# RAB35, RAB35, member RAS oncogene family in Macaca fascicularis

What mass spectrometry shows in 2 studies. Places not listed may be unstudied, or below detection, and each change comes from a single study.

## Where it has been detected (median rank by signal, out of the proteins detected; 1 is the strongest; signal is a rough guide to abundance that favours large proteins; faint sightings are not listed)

- cerebral cortex — no. 590 of 5300 (1 study)
- spinal cord — no. 850 of 5200 (1 study)

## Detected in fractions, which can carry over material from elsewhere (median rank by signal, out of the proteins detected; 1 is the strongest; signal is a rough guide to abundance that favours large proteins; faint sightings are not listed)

- cerebral cortex, synaptosomes — no. 2000 of 7900 (1 study)